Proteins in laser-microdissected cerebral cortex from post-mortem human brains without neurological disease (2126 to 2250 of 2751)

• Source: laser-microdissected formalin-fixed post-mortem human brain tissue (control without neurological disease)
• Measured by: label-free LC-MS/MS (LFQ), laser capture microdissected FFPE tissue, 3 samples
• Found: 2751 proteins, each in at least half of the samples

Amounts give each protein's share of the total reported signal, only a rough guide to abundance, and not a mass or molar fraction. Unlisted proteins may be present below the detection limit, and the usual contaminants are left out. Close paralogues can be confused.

symbol,accession,protein name,amount (ppm),seen in
WIPF2,Q8TF74,WAS/WASL-interacting protein family member 2,32,3/3
KPNA1,P52294,Importin subunit alpha-5,32,3/3
MLEC,Q14165,Malectin,32,3/3
JPT1,Q9UK76,Jupiter microtubule associated homolog 1,32,3/3
GAK,O14976,Cyclin-G-associated kinase,32,3/3
STAMBP,O95630,STAM-binding protein,32,3/3
FAF2,Q96CS3,FAS-associated factor 2,32,3/3
CFH,P08603,Complement factor H,32,3/3
LRRC40,Q9H9A6,Leucine-rich repeat-containing protein 40,32,3/3
BAG3,O95817,BAG family molecular chaperone regulator 3,32,3/3
NECAB1,Q8N987,N-terminal EF-hand calcium-binding protein 1,32,3/3
FERMT2,Q96AC1,Fermitin family homolog 2,32,3/3
ARMC1,Q9NVT9,Armadillo repeat-containing protein 1,32,3/3
SHTN1,A0MZ66,Shootin-1,32,3/3
PCDH9,Q9HC56,Protocadherin-9,32,3/3
UGGT1,Q9NYU2,UDP-glucose:glycoprotein glucosyltransferase 1,32,3/3
MRAS,O14807,Ras-related protein M-Ras,31,3/3
TMOD1,P28289,Tropomodulin-1,31,3/3
EIF2B2,P49770,Translation initiation factor eIF2B subunit beta,31,3/3
B2M,P61769,Beta-2-microglobulin,31,3/3
TOMM34,Q15785,Mitochondrial import receptor subunit TOM34,31,3/3
PTPRA,P18433,Receptor-type tyrosine-protein phosphatase alpha,31,3/3
BROX,Q5VW32,BRO1 domain-containing protein BROX,31,3/3
NT5C2,P49902,Cytosolic purine 5'-nucleotidase,31,3/3
MARCKSL1,P49006,MARCKS-related protein,31,3/3
LRRC59,Q96AG4,Leucine-rich repeat-containing protein 59,31,3/3
VWA5A,O00534,von Willebrand factor A domain-containing protein 5A,31,3/3
CAPRIN1,Q14444,Caprin-1,31,3/3
TIMM50,Q3ZCQ8,Mitochondrial import inner membrane translocase subunit TIM50,31,3/3
ADGRL1,O94910,Adhesion G protein-coupled receptor L1,31,3/3
TRIM28,Q13263,Transcription intermediary factor 1-beta,31,3/3
CPEB4,Q17RY0,Cytoplasmic polyadenylation element-binding protein 4,31,3/3
NENF,Q9UMX5,Neudesin,31,3/3
SQSTM1,Q13501,Sequestosome-1,31,3/3
WDR48,Q8TAF3,WD repeat-containing protein 48,31,3/3
SF3B3,Q15393,Splicing factor 3B subunit 3,31,3/3
TACO1,Q9BSH4,Translational activator of cytochrome c oxidase 1,30,3/3
SPART,Q8N0X7,Spartin,30,3/3
GMPPB,Q9Y5P6,Mannose-1-phosphate guanylyltransferase catalytic subunit beta,30,3/3
DMD,P11532,Dystrophin,30,3/3
SOD3,P08294,Extracellular superoxide dismutase [Cu-Zn],30,3/3
CDC42EP4,Q9H3Q1,Cdc42 effector protein 4,30,3/3
NUCB1,Q02818,Nucleobindin-1,30,3/3
NUMA1,Q14980,Nuclear mitotic apparatus protein 1,30,3/3
TCEAL5/TCEAL3/TCEAL6,Q5H9L2,Transcription elongation factor A protein-like 5,30,3/3
STXBP6,Q8NFX7,Syntaxin-binding protein 6,30,2/3
WIPI2,Q9Y4P8,WD repeat domain phosphoinositide-interacting protein 2,30,2/3
TERF2IP,Q9NYB0,Telomeric repeat-binding factor 2-interacting protein 1,30,3/3
DDX5,P17844,Probable ATP-dependent RNA helicase DDX5,30,3/3
FAM171A2,A8MVW0,Protein FAM171A2,30,3/3
PRKAR1B,P31321,cAMP-dependent protein kinase type I-beta regulatory subunit,30,3/3
FIBP,O43427,Acidic fibroblast growth factor intracellular-binding protein,30,3/3
TBCE,Q15813,Tubulin-specific chaperone E,30,3/3
PSD,A5PKW4,PH and SEC7 domain-containing protein 1,30,3/3
BMPR2,Q13873,Bone morphogenetic protein receptor type-2,30,2/3
YARS2,Q9Y2Z4,"Tyrosine--tRNA ligase, mitochondrial",30,3/3
TMED9,Q9BVK6,Transmembrane emp24 domain-containing protein 9,30,3/3
TTC9B,Q8N6N2,Tetratricopeptide repeat protein 9B,30,3/3
GRIN2B,Q13224,"Glutamate receptor ionotropic, NMDA 2B",30,3/3
FAM171B,Q6P995,Protein FAM171B,30,3/3
CDC5L,Q99459,Cell division cycle 5-like protein,30,3/3
NLN,Q9BYT8,"Neurolysin, mitochondrial",30,3/3
TCP11L1,Q9NUJ3,T-complex protein 11-like protein 1,30,3/3
PSMD10,O75832,26S proteasome non-ATPase regulatory subunit 10,29,3/3
PURB,Q96QR8,Transcriptional regulator protein Pur-beta,29,3/3
P2RX7,Q99572,P2X purinoceptor 7,29,3/3
SRP14,P37108,Signal recognition particle 14 kDa protein,29,3/3
SCYL1,Q96KG9,N-terminal kinase-like protein,29,3/3
PDAP1,Q13442,28 kDa heat- and acid-stable phosphoprotein,29,3/3
SCAMP4,Q969E2,Secretory carrier-associated membrane protein 4,29,3/3
RAB11FIP5,Q9BXF6,Rab11 family-interacting protein 5,29,3/3
EIF4A3,P38919,Eukaryotic initiation factor 4A-III,29,3/3
SCFD1,Q8WVM8,Sec1 family domain-containing protein 1,29,3/3
SNX6,Q9UNH7,Sorting nexin-6,29,3/3
KCTD21/KCTD1,Q4G0X4,BTB/POZ domain-containing protein KCTD21,29,3/3
PLSCR3,Q9NRY6,Phospholipid scramblase 3,29,3/3
H1-10,Q92522,Histone H1.10,29,3/3
TAGLN2,P37802,Transgelin-2,29,3/3
CABP1,Q9NZU7,Calcium-binding protein 1,29,2/3
SNTB2,Q13425,Beta-2-syntrophin,29,3/3
NOP58,Q9Y2X3,Nucleolar protein 58,29,3/3
MACROH2A2,Q9P0M6,Core histone macro-H2A.2,29,3/3
GART,P22102,Trifunctional purine biosynthetic protein adenosine-3,29,3/3
SRPK2,P78362,SRSF protein kinase 2,29,3/3
CSNK1E,P49674,Casein kinase I isoform epsilon,29,3/3
TMEM132A,Q24JP5,Transmembrane protein 132A,29,3/3
FMN2,Q9NZ56,Formin-2,29,3/3
PGBD5,Q8N414,PiggyBac transposable element-derived protein 5,29,3/3
CAVIN1,Q6NZI2,Caveolae-associated protein 1,29,3/3
MTFR1L,Q9H019,Mitochondrial fission regulator 1-like,29,3/3
KIAA1549L,Q6ZVL6,UPF0606 protein KIAA1549L,29,3/3
GOLGA7B,Q2TAP0,Golgin subfamily A member 7B,29,3/3
SIK3,Q9Y2K2,Serine/threonine-protein kinase SIK3,29,3/3
ACAD9,Q9H845,"Complex I assembly factor ACAD9, mitochondrial",29,3/3
PTBP2,Q9UKA9,Polypyrimidine tract-binding protein 2,29,3/3
DPP7,Q9UHL4,Dipeptidyl peptidase 2,29,3/3
NRXN2,Q9P2S2,Neurexin-2,29,3/3
SERBP1,Q8NC51,SERPINE1 mRNA-binding protein 1,29,3/3
SPTB,P11277,"Spectrin beta chain, erythrocytic",28,3/3
MPST,P25325,3-mercaptopyruvate sulfurtransferase,28,3/3
ARF6,P62330,ADP-ribosylation factor 6,28,3/3
PTGR3,Q8N4Q0,Prostaglandin reductase 3,28,3/3
ATG3,Q9NT62,Ubiquitin-like-conjugating enzyme ATG3,28,3/3
PTPN5,P54829,Tyrosine-protein phosphatase non-receptor type 5,28,3/3
HDDC2,Q7Z4H3,5'-deoxynucleotidase HDDC2,28,3/3
BUB3,O43684,Mitotic checkpoint protein BUB3,28,3/3
PIR,O00625,Pirin,28,3/3
PDPK1/PDPK2P,O15530,3-phosphoinositide-dependent protein kinase 1,28,3/3
RABL6,Q3YEC7,Rab-like protein 6,28,3/3
TKFC,Q3LXA3,Triokinase/FMN cyclase,28,3/3
FAM98B,Q52LJ0,Protein FAM98B,28,3/3
VPS18,Q9P253,Vacuolar protein sorting-associated protein 18 homolog,28,3/3
PRDX4,Q13162,Peroxiredoxin-4,28,3/3
SHC3,Q92529,SHC-transforming protein 3,28,3/3
C1QC,P02747,Complement C1q subcomponent subunit C,28,3/3
ARHGDIB,P52566,Rho GDP-dissociation inhibitor 2,28,3/3
CCDC22,O60826,Coiled-coil domain-containing protein 22,28,3/3
COQ9,O75208,"Ubiquinone biosynthesis protein COQ9, mitochondrial",28,3/3
SEC13,P55735,Protein SEC13 homolog,28,3/3
RAPGEF4,Q8WZA2,Rap guanine nucleotide exchange factor 4,28,3/3
CNDP1,Q96KN2,Beta-Ala-His dipeptidase,27,2/3
ANP32A,P39687,Acidic leucine-rich nuclear phosphoprotein 32 family member A,27,3/3
MTSS2,Q765P7,Protein MTSS 2,27,2/3
EIF4G2,P78344,Eukaryotic translation initiation factor 4 gamma 2,27,3/3
MAP6D1,Q9H9H5,MAP6 domain-containing protein 1,27,3/3